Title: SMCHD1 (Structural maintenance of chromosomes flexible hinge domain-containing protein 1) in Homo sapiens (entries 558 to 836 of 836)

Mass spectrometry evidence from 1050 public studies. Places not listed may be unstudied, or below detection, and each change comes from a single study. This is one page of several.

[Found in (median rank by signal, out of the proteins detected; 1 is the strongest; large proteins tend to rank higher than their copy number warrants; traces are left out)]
adipose tissue mast cells | rank 2100 of 3000 (1 study)
IMR-90 cells | rank 3300 of 7500 (1 study)
oral squamous cell carcinoma | rank 2600 of 4600 (1 study)
A375 cells | rank 3000 of 6200 (10 studies, middle half 2100 to 3800)
esophagus | rank 3000 of 5900 (2 studies, 2700 to 3200)
neuroepithelial stem cells | rank 2200 of 3200 (1 study)
C3A cells | rank 2300 of 3400 (1 study)
H226 cells | rank 2200 of 3100 (1 study)
colon goblet cells | rank 3200 of 6800 (1 study)
placental villi (Homo sapiens with Zika virus) | rank 2200 of 3200 (1 study)
liver metastasis | rank 3300 of 7000 (1 study)
transplanted colon organoids | rank 2700 of 4700 (1 study)
BE(2)-C cells | rank 3400 of 7400 (1 study)
placental villi | rank 2200 of 3200 (1 study)
iPSC-derived astrocytes | rank 3300 of 6800 (4 studies, 910 to 3500)
LGG275 astrocytoma cells | rank 2900 of 5300 (1 study)
dental pulp stem cells | rank 2600 of 4400 (1 study)
ileum | rank 2400 of 3500 (1 study)
HEK293A cells | rank 2700 of 4400 (1 study)
kidney organoids | rank 2500 of 3800 (2 studies, 2400 to 2600)
RCC4 cells | rank 3200 of 6300 (1 study)
brain endothelial cells | rank 3700 of 8500 (1 study)
colon mucosa | rank 2700 of 4600 (2 studies, 2300 to 3200)
CD4+ CAR-T cells | rank 2900 of 5100 (1 study)
BeWo b30 cells | rank 2600 of 4000 (1 study)
pancreatic islets | rank 3200 of 5800 (2 studies, 1900 to 4400)
sperm | rank 3300 of 6300 (2 studies, 1500 to 5100)
brain | rank 3100 of 5700 (2 studies, 2900 to 3400)
dermal fibroblasts | rank 3300 of 6200 (4 studies, 2800 to 3800)
KM12C cells | rank 3400 of 6800 (1 study)
MFM223 and MDA-MB-231 cells | rank 3500 of 6900 (1 study)
germinal vesicle oocytes | rank 3300 of 6000 (1 study)
endothelial cells | rank 2800 of 4300 (1 study)
skin | rank 3000 of 5000 (2 studies)
CuFi-5 cells | rank 2600 of 3700 (1 study)
Huh7 xenograft tumor (Homo sapiens with Mus musculus) | rank 2800 of 4400 (1 study)
induced hepatocytes | rank 3300 of 5900 (1 study)
kidney tubules | rank 3000 of 5000 (1 study)
aortic endothelial cells | rank 4000 of 8600 (1 study)
2-cell embryo | rank 3400 of 6100 (1 study)
liver | rank 3200 of 5300 (5 studies, 2600 to 3700)
pancreas | rank 3500 of 6300 (2 studies, 3500 to 3600)
kidney endothelial cells | rank 4200 of 8500 (1 study)
SK-N-BE(2) cells (Homo sapiens with Human alphaherpesvirus 3) | rank 3400 of 5600 (1 study)
hepatic stellate cells | rank 3700 of 6400 (1 study)
exocrine pancreas | rank 3500 of 5800 (2 studies, 3300 to 3800)
lung endothelial cells | rank 4300 of 8500 (1 study)
anterior lens capsule | rank 3500 of 5500 (1 study)
adrenal gland | rank 4000 of 6900 (2 studies, 3900 to 4000)
left ventricle | rank 3800 of 6200 (3 studies, 2700 to 4800)
coronary artery endothelial cells | rank 3300 of 4800 (1 study)
skin organoid epidermis | rank 4100 of 7100 (1 study)
NCI-H1975 cells | rank 4300 of 7900 (1 study)
kidney tubulointerstitium | rank 4000 of 6800 (1 study)
liver endothelial cells | rank 4600 of 8400 (1 study)
cardiac endothelial cells | rank 4600 of 8400 (1 study)
pancreatic stroma | rank 3600 of 5300 (1 study)
gingival fibroblasts (Homo sapiens with Human alphaherpesvirus 1) | rank 3600 of 5200 (1 study)
kidney cortex | rank 4000 of 6200 (1 study)
jejunal enterocytes | rank 4100 of 6200 (1 study)
differentiated neural progenitor cells | rank 4100 of 5900 (1 study)
articular chondrocytes | rank 4500 of 7200 (1 study)
choroid plexus organoids | rank 4200 of 6300 (1 study)
microglia | rank 4600 of 7200 (1 study)
synovial fibroblasts | rank 4200 of 6000 (1 study)
jejunal enteroids | rank 4400 of 6700 (1 study)
blood outgrowth endothelial cells | rank 5200 of 8300 (1 study)
SK-MEL-147 cells | rank 5200 of 8000 (1 study)

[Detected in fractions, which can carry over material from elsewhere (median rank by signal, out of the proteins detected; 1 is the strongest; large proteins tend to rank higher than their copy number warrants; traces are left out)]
Huh7 cells, nucleus | rank 53 of 4200 (1 study)
fibroblasts, nucleus (Homo sapiens with Murine respirovirus) | rank 78 of 6600 (1 study)
fibroblasts, nucleus | rank 83 of 6600 (1 study)
RPE1 cells, chromatin | rank 110 of 4600 (1 study)
HAP1 cells, nucleus | rank 79 of 2400 (1 study)
HEK293 cells, chromatin | rank 180 of 4500 (1 study)
PNT2 cells, membranes | rank 200 of 3000 (1 study)
KBM-7 cells, chromatin | rank 260 of 3200 (1 study)
Huh7 cells, polysomes (Homo sapiens with Zika virus) | rank 150 of 960 (1 study)
HL-60 cells, nucleus | rank 210 of 1600 (2 studies, 59 to 350)
Jurkat cells, nucleus | rank 230 of 1900 (1 study)
HCT116 cells, nucleus | rank 330 of 3100 (4 studies, 32 to 930)
naive pluripotent stem cells, chromatin | rank 470 of 5600 (1 study)
K562 cells, NP-40-soluble fraction | rank 530 of 5400 (1 study)
H1299 cells, nuclear inclusions | rank 440 of 3300 (1 study)
iPSC-derived cardiac fibroblast matrix, decellularized extracellular matrix | rank 610 of 5700 (1 study)
metastatic melanoma tissue, extracellular vesicles | rank 660 of 6000 (1 study)
BEAS-2B cells, nucleus | rank 520 of 3600 (1 study)
16HBE14o- cells, microvesicles | rank 560 of 3800 (1 study)
foreskin fibroblasts, nucleus | rank 630 of 4500 (1 study)
fibroblasts, organelles | rank 780 of 6700 (1 study)
ARH-77 cells, cell surface | rank 480 of 2500 (1 study)
keratinocytes, integrin adhesion complexes | rank 380 of 1500 (1 study)
HEK293F cells, nucleus | rank 760 of 5100 (1 study)
AMO-1 cells, cell surface | rank 550 of 2600 (3 studies, 370 to 620)
MDA-MB-231 cells, sheddome supernatant | rank 520 of 2100 (1 study)
RPMI 8226 cells, cell surface | rank 630 of 2900 (2 studies, 610 to 650)
PC-3 cells, extracellular vesicles | rank 710 of 3600 (1 study)
fibroblasts, organelles (Homo sapiens with Murine respirovirus) | rank 1000 of 6700 (1 study)
HEK293 cells, Sarkosyl-soluble fraction | rank 730 of 3300 (1 study)
Jurkat cells, extracellular vesicles | rank 860 of 4600 (1 study)
U2OS cells, nucleus | rank 700 of 3100 (1 study)
HD-MB03 cells, nucleus | rank 600 of 2200 (1 study)
BEL-1 cells, cell surface | rank 630 of 2300 (1 study)
MDA-MB-231 cells, nucleus | rank 890 of 4600 (1 study)
LAPC-4 cells, extracellular vesicles | rank 990 of 5600 (1 study)
HEK293 cells, nucleoplasm | rank 820 of 3700 (2 studies, 650 to 980)
glioblastoma cells, mitochondria-associated membranes | rank 1200 of 7500 (1 study)
LNCaP cells, extracellular vesicles | rank 900 of 3800 (1 study)
kidney organoids, extracellular matrix | rank 860 of 3500 (1 study)
SU-DHL-5 cells, chromatin | rank 860 of 3400 (1 study)
engineered vascular tissue, ECM-enriched extract (guanidine) | rank 1400 of 7800 (1 study)
HBEC34-KT cells, culture medium | rank 1100 of 5000 (1 study)
HEK293 cells, soluble fraction | rank 1100 of 4300 (1 study)
HEK293T cells, REEP5-positive ER membrane vesicles | rank 1000 of 3700 (1 study)
16HBE14o- cells, microvesicles (Homo sapiens with Mycobacteroides abscessus) | rank 1300 of 4500 (1 study)
IMR-90 cells, insoluble fraction | rank 1600 of 7300 (1 study)
HEK293T cells, microsomes | rank 1800 of 6400 (1 study)
angular gyrus, sarkosyl-insoluble fraction | rank 2000 of 7500 (1 study)

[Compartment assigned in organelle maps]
nucleus | NCI-H1568 cells, NCI-H1975 cells, NCI-H727 cells, liver, HEK293 cells, iNeurons
chromatin | U2OS cells, CFBE41o- cells, A549 cells
nucleosol | HCC827 cells, MCF7 cells, NCI-H322 cells

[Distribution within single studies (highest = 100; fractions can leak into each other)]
HCC1187 cells 100, HCC1954 cells 58, HCC1937 cells 57, BT-549 cells 55, down to SK-BR-3 cells 41
SUM149PT cells 100, CAL-51 cells 93, HCC1143 cells 87, HCC38 cells 81, down to T47D cells 48
Kupffer cells 100, liver sinusoidal endothelial cells 19, hepatic stellate cells 6
embryoid bodies 100, induced pluripotent stem cells 63, foreskin fibroblasts 52
Caki-1 cells 100, ECRF24 cells 50, ACHN cells 36, A-498 cells 20, down to Caki-2 cells 15
HL-60 cells 100, ML-2 cells 77, U-937 cells 66, PL-21 cells 61, down to SD-1 cells 25
MHH-CALL-2 cells 100, COG-LL-394h cells 79, NALM-16 cells 77, NALL-1 cells 75, down to MOLT-4 cells 42
SU.86.86 cells 100, COR-L24 cells 94, KYSE-270 cells 43, TT cells 41
PNT2 cells membranes 100, Caco-2 cells membranes 17, SK-BR-3 cells membranes 16
induced pluripotent stem cells 100, iPSC-derived endothelial cells 30, HUVEC 29
SNU-182 cells 100, SNU-387 cells 50, Huh7 cells 49, HLF cells 48, down to Hep3B cells 26
K562 cells 100, A431 cells 65, Jurkat cells 61, LPS141 cells 54, down to SK-MEL-147 cells 14
MIA PaCa-2 cells 100, Panc 10.05 cells 76, PANC-1 cells 53, HPAC cells 43, down to SW1990 cells 21
K562 cells 100, LNCaP cells 69, Jurkat cells 56, GAMG cells 43, down to MCF7 cells 20
NIH:OVCAR-3 cells 100, A2780 cells 98, SK-OV-3 cells 79, ES-2 cells 78, down to KURAMOCHI cells 46
fractions of neural stem cells: nucleus 100, whole 27, cytosol 18
fractions of HEK293T cells: whole 100, microsomes 63, SEC61b-positive ER membrane vesicles 56
fractions of MDA-MB-231 cells: small extracellular vesicles 100, large extracellular vesicles 47, blebbisomes 29, motile vesicles 22

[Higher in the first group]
22Rv1 prostate cancer cells vs benign RWPE-1 cells, both in MEM, in human 22Rv1 prostate cancer cells vs human RWPE-1 benign prostate epithelial cells: 2.5x (n=3)
TGS1 knockdown vs control shRNA, in human acute myeloid leukaemia cells: 1.6x (n=3)
ARDS vs healthy control, in sorted CD14++CD16- classical blood monocytes of adults: 2x (n=4)
interferon gamma vs untreated, in cultured human brain endothelial cells: 1.6x (n=3)
BT-549 triple-negative breast cancer cells vs non-tumorigenic MCF-10A cells, in human BT-549 breast cancer cells vs human MCF-10A breast epithelial cells: 2.4x (n=9)
3D culture vs 2D culture, in human C3A hepatocellular carcinoma cells: 1.6x (n=3)
interferon gamma (600 ng/ml, 48 h) vs DMSO vehicle control, in colorectal cancer patient-derived organoid cells expanded in culture: 1.5x (n=3)
colorectal adenocarcinoma vs matched benign colonic mucosa, in colorectal adenocarcinoma tissue of colorectal cancer patients vs colonic mucosa of colorectal cancer patients: 1.7x (n=15)
embryoid bodies vs iPSCs, in embryoid bodies differentiated from human hi12 iPSCs vs human hi12 induced pluripotent stem cells: 1.6x (n=3)
neoplastic parenchyma vs histologically healthy acinar parenchyma, in microdissected parenchymal regions of pancreas from pancreatic ductal adenocarcinoma patients: 4.5x (n=9)
IFNα2a vs untreated, in USP18 knockout, in human HAP1 cells: 1.7x (n=3)
heat shock vs control, in crude chromatin fraction of human HEK293 cells: 2x (n=3)
heat shock followed by recovery vs control, in crude chromatin fraction of human HEK293 cells: 1.6x (n=3)
MLN4924 vs DMSO in complete medium, in human HEK293T cells: 1.6x (n=4)
day 11 vs day 7 of culture, in human hematopoietic stem cells cultured ex vivo: 3.8x (n=4)
differentiation time point 10 vs time point 1, in human iPSC-derived NGN2-induced glutamatergic neurons: 2.2x (n=2)
day 4 vs day 0 of neuronal differentiation, in H9 human embryonic stem cells differentiating into induced neurons by NGN2 induction: 1.4x (n=2)
day 6 vs day 0 of neuronal differentiation, in H9 human embryonic stem cells differentiating into induced neurons by NGN2 induction: 1.4x (n=2)
aneurysm tissue without thrombus vs control aorta, in infrarenal abdominal aorta tissue from human adults: 5.9x (n=5)
JC polyomavirus infection (day 21) vs mock infection, in small extracellular vesicles from the supernatant of human iPSC-derived astrocytes: quantified only in JCPyV D21 (n=4)
JC polyomavirus infection (day 28) vs mock infection, in small extracellular vesicles from the supernatant of human iPSC-derived astrocytes: quantified only in JCPyV D28 (n=4)
day 3 of neuronal differentiation vs undifferentiated iPSCs, in human KOLF2.1J iPSCs differentiated into neurons in culture: 1.7x (n=5)
day 7 of differentiation vs day 0 iPSCs, in human Ff-I01 iPSCs differentiated into hepatocyte-like cells in 2D culture: 1.3x (n=3)
activation for 6 h vs unstimulated, in human Jurkat T cells: 1.5x (n=3)
hepatocellular carcinoma tumor vs adjacent non-tumor tissue, in liver tissue from patients with hepatocellular carcinoma: 6.4x (n=124)
hepatocellular carcinoma tumor vs adjacent non-tumorous liver, in immune cell-depleted cell pellets (tumor, hepatocyte and stromal cells) from liver tissue of patients with hepatocellular carcinoma: 2.1x (n=29)
LNCaP prostate cancer cells vs benign RWPE-1 cells, both in MEM, in human LNCaP prostate cancer cells vs human RWPE-1 benign prostate epithelial cells: 2.2x (n=3)
large cell neuroendocrine carcinoma vs adenocarcinoma, in early-stage non-small cell lung cancer tumours: 1.4x (n=10)
MDA-MB-231 triple-negative breast cancer cells vs non-tumorigenic MCF-10A cells, in human MDA-MB-231 breast cancer cells vs human MCF-10A breast epithelial cells: 2.6x (n=9)
M1 polarization (LPS + IFN-gamma) vs M2 polarization (IL-4 + IL-13), in in vitro polarized macrophages derived from blood monocytes of healthy donors: 2.1x (n=3)
IFN-γ (48 h) vs no IFN-γ, both with PTP4A1 siRNA, in human NCI-H1944 lung adenocarcinoma cells: 1.3x (n=3)
day 21 neural stem cells vs day 0 iPSCs, in 3D neural stem cell spheroids derived from human SBAD2 iPSCs by neural induction vs human SBAD2 induced pluripotent stem cells: 3.9x (n=5)
PRLX-93936 (500 nM, 10 h) vs DMSO, in human PANC-1 pancreatic cancer cells: 1.6x (n=3)
500 nM brequinar (7 days) vs DMSO, in human PaTu-8902 pancreatic cancer cells: 1.3x (n=3)
5 uM brequinar (7 days) vs DMSO, in human PaTu-8902 pancreatic cancer cells: 1.4x (n=3)
PC3 prostate cancer cells vs benign RWPE-1 cells, both in MEM, in human PC3 prostate cancer cells vs human RWPE-1 benign prostate epithelial cells: 2x (n=3)
signet ring carcinoma cells vs non-cancerous epithelial cells, in laser-microdissected cells from formalin-fixed prostate tissue of a patient with signet ring cell carcinoma: 2.1x (n=3)
48 h after enzymatic dissociation vs undissociated monolayer, in human induced pluripotent stem cell-derived retinal pigment epithelium monolayers: 1.3x (n=3)
periprosthetic joint infection vs non-infectious arthroplasty failure, in sonicate fluid from arthroplasty components removed at revision surgery from people: 16x (n=24)
MZ1-resistant vs parental, in human SUM159 breast cancer cells: 1.6x (n=4)
oxaliplatin vs untreated, both with OGT knockdown, in human SW620 colorectal cancer cells: 2.2x (n=3)
MVA infection (12 h) vs mock-infected (12 h), in PMA-differentiated human THP-1 macrophages: 1.4x (n=2)
MVA infection with cytosine arabinoside (12 h) vs mock-infected (12 h), in PMA-differentiated human THP-1 macrophages: 1.4x (n=2)
2% DMSO vs N2B27 medium without DMSO, in human naive pluripotent stem cells differentiated in 2D culture toward trophectoderm: 1.5x
CPSF6 knockdown vs non-silencing control, both at 37 °C, in human U-2 OS osteosarcoma cells: 1.6x (n=4)
CPSF6 knockdown vs non-silencing control, both at 32 °C, in human U-2 OS osteosarcoma cells: 1.6x (n=4)
CPSF6 knockdown vs non-silencing control, both at 39 °C, in human U-2 OS osteosarcoma cells: 1.8x (n=4)

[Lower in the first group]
bleomycin (60 ug/mL, 72 h) vs DMSO control, in human A549 lung adenocarcinoma cells: 1.7x (n=5)
osteogenic induction for 14 days vs growth medium (day 0), mock control cells, in human ASC/TERT1 adipose-derived mesenchymal stem cells carrying an empty vector: 1.6x (n=3)
osteogenic induction for 14 days vs growth medium (day 0), control shRNA cells, in human ASC/TERT1 adipose-derived mesenchymal stem cells carrying a control shRNA vector: 1.6x (n=3)
EBV infection (2 days) vs uninfected, in primary B cells isolated from human peripheral blood and cultured: 1.5x (n=3)
EBV infection (4 days) vs uninfected, in primary B cells isolated from human peripheral blood and cultured: 1.6x (n=3)
EBV infection (7 days) vs uninfected, in primary B cells isolated from human peripheral blood and cultured: 1.6x (n=3)
EBV infection (14 days) vs uninfected, in primary B cells isolated from human peripheral blood and cultured: 1.7x (n=3)
EBV infection (28 days) vs uninfected, in primary B cells isolated from human peripheral blood and cultured: 1.8x (n=3)
48 h after BCR stimulation vs before stimulation, in primary chronic lymphocytic leukemia B cells from peripheral blood of patients, cultured ex vivo: 1.8x (n=6)
96 h after BCR stimulation vs before stimulation, in primary chronic lymphocytic leukemia B cells from peripheral blood of patients, cultured ex vivo: 2.5x (n=6)
1% O2 vs 20% O2 for 7 days, in primary human coronary artery endothelial cells cultured for 7 days: 1.5x (n=5)
90 days of differentiation vs undifferentiated stem cells, in human neocortex-derived neuroepithelial stem cell cultures: 1.5x (n=3)
menadione vs untreated, in human DU145 prostate cancer cells: 2x (n=4)
DAP5 shRNA knockdown vs non-targeting shRNA, in human H9 embryonic stem cells grown on Matrigel after passage on mouse feeder fibroblasts: 1.6x (n=4)
gefitinib-resistant HCC827/GR vs parental HCC827, in human HCC827 lung adenocarcinoma cells: 1.7x (n=3)
LYSET knockout vs wild type, in lysosomes purified from human HEK293T cells: 2.2x (n=3)
testosterone, follistatin and myokine cocktail combined vs untreated, in human embryonic stem cell-derived skeletal muscle myotubes (GENEA016 line) differentiated in culture: 1.6x (n=3)
follistatin vs untreated, in human embryonic stem cell-derived skeletal muscle myotubes (GENEA016 line) differentiated in culture: 1.8x (n=3)
miR-940 overexpression vs control pre-miR transfection, in human HT-1080 fibrosarcoma cells: 1.7x (n=4)
ionizing radiation-induced senescence vs proliferating cells, in human hTERT RPE-1 retinal pigment epithelial cells: 3.4x (n=4)
replicative senescent vs proliferative, in NP-40-insoluble fraction of human IMR90 lung fibroblasts: 1.6x (n=4)
Inflachromene (5 days) vs untreated, in proliferative early-passage human IMR90 lung fibroblasts: 2.2x (n=3)
DMAG-17 (3 days) vs untreated, in proliferative early-passage human IMR90 lung fibroblasts: 1.6x (n=3)
9 days of differentiation vs undifferentiated iPSCs, in human iPSC-derived NGN2-induced glial-free excitatory neurons (igNeurons) differentiated from iPSCs: 1.8x (n=3)
day 40 neurons vs undifferentiated iPSCs, in human iPSC-derived NGN2-induced glial-free excitatory neurons (igNeurons) differentiated from iPSCs: 3x (n=3)
day 60 vs day 5 of maturation, cTnC D65A mutant, in human iPSC-derived cardiomyocytes: 2.8x (n=3)
iPSC-derived endothelial cells (day 21) vs undifferentiated iPSCs, in human iPSC-derived endothelial cells vs human induced pluripotent stem cells: 3.2x (n=3)
day 17 of differentiation vs day 0, in human induced pluripotent stem cells differentiated into keratinocytes in culture: 1.6x (n=5)
day 10 of neuronal differentiation vs undifferentiated iPSCs, in human KOLF2.1J iPSCs differentiated into neurons in culture: 1.8x (n=5)
day 14 of neuronal differentiation vs undifferentiated iPSCs, in human KOLF2.1J iPSCs differentiated into neurons in culture: 1.7x (n=5)
day 21 of neuronal differentiation vs undifferentiated iPSCs, in human KOLF2.1J iPSCs differentiated into neurons in culture: 1.7x (n=5)
day 28 of neuronal differentiation vs undifferentiated iPSCs, in human KOLF2.1J iPSCs differentiated into neurons in culture: 2.4x (n=5)
day 17 of differentiation vs day 0 iPSCs, in human Ff-I01 iPSCs differentiated into hepatocyte-like cells in 2D culture: 1.7x (n=2)
day 21 of differentiation vs day 0 iPSCs, in human Ff-I01 iPSCs differentiated into hepatocyte-like cells in 2D culture: 2.6x (n=3)
chronic BRAF-inhibitor resistant vs parental, both DMSO-treated, in human K029A melanoma cells: 2.7x (n=3)
heat shock (0 h recovery) vs mock shock, in NP-40-soluble proteins of human K562 cells: 1.5x (n=3)
heat shock (1 h recovery) vs mock shock, in NP-40-soluble proteins of human K562 cells: 1.5x (n=3)
heat shock (2 h recovery) vs mock shock, in NP-40-soluble proteins of human K562 cells: 1.5x (n=3)
heat shock (3 h recovery) vs mock shock, in NP-40-soluble proteins of human K562 cells: 1.4x (n=3)
MYLIP knockdown vs non-targeting control, in lysosomes isolated by Lyso-IP from human K562 CRISPRi cells (total lysosomal extract): 1.8x (n=3)
ATP6V1E1 knockdown vs non-targeting control, in lysosomes isolated by Lyso-IP from human K562 CRISPRi cells (total lysosomal extract): 2.9x (n=3)
M1 macrophages vs monocytes, in monocyte-derived myeloid cells from healthy human blood donors vs monocytes from healthy human blood donors: 3.2x (n=3)
M2 macrophages vs monocytes, in monocyte-derived myeloid cells from healthy human blood donors vs monocytes from healthy human blood donors: 5.2x (n=3)
palbociclib (7 days) vs DMSO, in serum-containing medium, in human MDA-MB-231 breast cancer cells: 1.4x (n=2)
palbociclib (7 days) vs DMSO, serum-free medium for the last 24 h, in human MDA-MB-231 breast cancer cells: 1.4x (n=3)
CAF-induced MDSC vs immature dendritic cells, in monocyte-derived myeloid cells from healthy human blood donors: 2.2x (n=3)
RMC-7977 (168 h) vs DMSO, in human PANC-1 pancreatic cancer cells: 1.7x (n=3)
day 59 duct-like organoids vs day 13 pancreatic progenitors, in pancreatic cells differentiated in vitro from human embryonic stem cell line HUES8: 1.4x (n=3)
day 18 vs day 0 of neuronal induction, 2D culture, in human ReNcell neural stem cells differentiated into neurons: 1.5x (n=2)
palbociclib alone (enlarged) vs palbociclib plus Torin1 for 6 days, in human RPE1 cells arrested in G1 with palbociclib: 1.5x (n=3)
VZV infection (48 h) vs uninfected, in human SK-N-BE2 neuroblastoma cells: 7.5x (n=12)
VZV infection (22 h) vs uninfected, in human SK-N-BE2 neuroblastoma cells: 1.6x (n=4)
PMA-differentiated M0 macrophages vs undifferentiated THP-1 monocytes, in PMA-differentiated human THP-1 macrophages vs human THP-1 cells: 2.2x (n=3)
Nutlin-3a (24 h) vs DMSO, in parental cells, in human U2OS osteosarcoma cells: 1.7x (n=10)
Nutlin-3a (24 h) vs DMSO, in RFX7 knock-out cells, in human U2OS osteosarcoma cells: 1.8x (n=10)
aging vs control, in human WI-38 fibroblast cells: 2x

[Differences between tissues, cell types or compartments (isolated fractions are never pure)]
late vs early endosomes, infected without amphotericin B, in Homo sapiens A549 cells: 1.8x higher (n=3)
blood outgrowth endothelial cells vs umbilical vein endothelial cells, both untreated, in Homo sapiens: 2.3x lower (n=3)
nucleus vs cytosol, resting cells, in Homo sapiens CD4+ T cells: 7.4x higher (n=3)
CD8+ T cells vs B cells, in Homo sapiens: 1.7x lower (n=4)
nucleus vs cytoplasm in mock-infected cells, in Homo sapiens cultured cells: 13x higher (n=4)
nuclear vs cytoplasmic fraction, mock-infected, in Homo sapiens foreskin fibroblasts: 16x higher (n=3)
immortalized HCMEC/D3 cells vs primary HBMVEC, in Homo sapiens: 1.8x higher (n=3)
nuclear fraction vs cytoplasmic fraction, in Homo sapiens HEK293F cells: 43x higher (n=4)
microsomes vs cell lysate, in human HEK293T cells expressing cleavable epitope-tagged REEP5: 1.5x lower (n=3)
microsomes vs cell lysate, in human HEK293T cells expressing cleavable epitope-tagged SEC61b: 1.7x lower (n=3)
hepatic stellate cells vs hepatocytes, in Homo sapiens: quantified only in Stellate cells (n=3)
HT-29 cells vs iPSCs, in Homo sapiens: 1.5x higher (n=3)
HUVECs vs iPSCs, in Homo sapiens: 3.2x lower (n=3)
neurites vs somata, wild-type ZNF804A, in Homo sapiens iPSC-derived cortical neurons: 2x lower (n=5)
KURAMOCHI vs NIHOVCAR3 cells, in Homo sapiens: 2.2x lower (n=6)
low-density vs normal-density neutrophils, both after surgery, in Homo sapiens: 1.7x lower (n=4)
MCF-7 vs HEK293 cells, in Homo sapiens: 5.3x lower (n=3)
MoVes vs small EVs, in extracellular vesicles from human MDA-MB-231 breast cancer cells: 4.5x lower (n=3)
nucleus vs whole cell input, in human neural stem cells: 3.5x higher (n=4)
nucleus vs cytosol, in human neural stem cells: 5.4x higher (n=4)
PC3 vs 22RV1 cells, both vehicle controls in full medium, in Homo sapiens: 3.5x higher (n=2)
RKO cells vs iPSCs, in Homo sapiens: 1.4x higher (n=3)
SCC-25 cells vs HSC-6 cells, in Homo sapiens: 5x lower (n=3)

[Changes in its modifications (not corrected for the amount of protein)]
K1441 acetylation (A6NHR9): HDAC3 knockout with catalytically inactive HDAC3 vs wild type, in human HAP1 cells: 1.3x higher (n=3)
K1798 acetylation (A6NHR9): MS-275 (3 µM, 24 h) vs untreated, in human HAP1 cells: 1.7x higher (n=3)
K1872 acetylation (A6NHR9): MS-275 (3 µM, 24 h) vs untreated, in human HAP1 cells: 1.5x higher (n=3)
K1872 acetylation (A6NHR9): HDAC3 knockout with catalytically inactive HDAC3 vs wild type, in human HAP1 cells: 1.9x higher (n=3)
K463 acetylation (A6NHR9): HDAC3 knockout with catalytically inactive HDAC3 vs wild type, in human HAP1 cells: 1.4x higher (n=3)
S1697 phosphorylation (A6NHR9): cisplatin for 24 h vs untreated, V5-CT45 cells, in human OVCAR5 ovarian cancer cells: 1.8x lower (n=4)
S1697 phosphorylation (A6NHR9): copanlisib plus subasumstat (24 h) vs vehicle control (24 h), in human pancreatic ductal adenocarcinoma cells: 1.5x higher (n=3)
S1974 phosphorylation (A6NHR9): 30 min anti-IgM stimulation vs unstimulated, both with DMSO solvent, in human BL-2 Burkitt lymphoma cells: 2.3x lower (n=2)
S293 phosphorylation (A6NHR9): 10% serum (10 min) vs untreated, in human DLD-1 cells: 5.3x higher (n=4)
S38 phosphorylation (A6NHR9): copanlisib (24 h) vs vehicle control (24 h), in human pancreatic ductal adenocarcinoma cells: 2.7x higher (n=3)
S38 phosphorylation (A6NHR9): copanlisib plus subasumstat (24 h) vs vehicle control (24 h), in human pancreatic ductal adenocarcinoma cells: 2.3x higher (n=3)
T1962 phosphorylation (A6NHR9): 30 min anti-IgM stimulation vs unstimulated, both with DMSO solvent, in human BL-2 Burkitt lymphoma cells: 2.1x lower (n=2)
T1962 phosphorylation (A6NHR9): vvDD-IL2 vaccinia virus infection vs mock, in human PANC-1 pancreatic carcinoma cells: 4.3x lower (n=4)
T527 phosphorylation (A6NHR9): advanced heart failure vs non-failing control, in left ventricle myocardium of adult humans: 3.4x higher (n=8)